PA 37:2

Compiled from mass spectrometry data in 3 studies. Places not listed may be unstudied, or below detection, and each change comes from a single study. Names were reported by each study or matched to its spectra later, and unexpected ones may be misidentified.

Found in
skeletal muscle (Homo sapiens); 1 study
muscle (Homo sapiens); 1 study
sciatic nerve (Mus musculus); 1 study
kidney (Mus musculus); 1 study